# PF3D7_0306600, ATP synthase-associated protein, putative in Plasmodium falciparum [Q9NLB1]

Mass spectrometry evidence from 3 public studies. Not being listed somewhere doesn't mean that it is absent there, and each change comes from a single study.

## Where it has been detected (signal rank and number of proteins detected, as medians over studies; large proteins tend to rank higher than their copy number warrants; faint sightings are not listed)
• stage V gametocytes | rank 500 of 2300 (1 study)
• cultured cells | rank 720 of 4200 (1 study)
• gametocytes | rank 800 of 4700 (1 study)
• cultured cells (Plasmodium falciparum with Homo sapiens) | rank 1300 of 2500 (1 study)